# Low-dose azacytidine versus untreated human MOLM-13 acute myeloid leukemia cells

Human MOLM-13 acute myeloid leukemia cells were cultured for 72 h with 0.5 µM azacytidine (5-azacytidine) or left untreated, and whole-cell proteomes were compared by label-free mass spectrometry. Azacytidine is a cytidine analog that is incorporated mostly into RNA. A smaller share is converted to the deoxy form, enters DNA and traps DNA methyltransferases, leading to loss of DNA methylation.

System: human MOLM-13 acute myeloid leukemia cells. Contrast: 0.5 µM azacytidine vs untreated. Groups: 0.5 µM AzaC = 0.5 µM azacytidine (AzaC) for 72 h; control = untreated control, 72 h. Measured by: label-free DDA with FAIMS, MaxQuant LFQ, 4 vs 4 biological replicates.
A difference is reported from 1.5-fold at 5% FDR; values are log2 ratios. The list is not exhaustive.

Of 2357 proteins compared, 10 were higher and 9 lower in “0.5 µM AzaC” than in “control”.

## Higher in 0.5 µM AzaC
  Myeloperoxidase (MPO) — +2.8, 4/4 agree
  Chitinase-3-like protein 1 (CHI3L1) — +1.7, 4/4 agree
  Tropomyosin alpha-4 chain (TPM4) — +1.2, 4/4 agree
  Complement factor D (CFD) — +1.0, 3/3 agree
  Annexin A1 (ANXA1) — +0.9, 4/4 agree
  Liver carboxylesterase 1 (CES1) — +0.9, 4/4 agree
  Annexin A5 (ANXA5) — +0.7, 4/4 agree
  Galectin-1 (LGALS1) — +0.6, 4/4 agree
  Apolipoprotein B receptor (APOBR) — +0.6, 4/4 agree
  Tropomyosin 3 (TPM3) — +0.6, 4/4 agree

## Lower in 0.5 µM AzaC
  DNA (cytosine-5)-methyltransferase 1 (DNMT1) — -1.4, 4/4 agree
  Cell growth-regulating nucleolar protein (LYAR) — -1.1, 4/4 agree
  Regulatory-associated protein of mTOR (RPTOR) — -1.1, 4/4 agree
  Urokinase plasminogen activator surface receptor (PLAUR) — -1.1, 4/4 agree
  Large neutral amino acids transporter small subunit 1 (SLC7A5) — -1.0, 4/4 agree
  UPF0488 protein C8orf33 (C8orf33) — -1.0, 3/3 agree
  Ras GTPase-activating protein 3 (RASA3) — -0.9, 4/4 agree
  Dynein axonemal assembly factor 5 (DNAAF5) — -0.8, 4/4 agree
  DNA-binding protein SATB1 (SATB1) — -0.6, 4/4 agree

DNMT1 is the most strongly decreased protein, consistent with trapping and degradation of the methyltransferase. Myeloperoxidase rises most; chitinase-3-like protein 1, complement factor D and annexin A1 also rise, which points to a shift toward myeloid differentiation.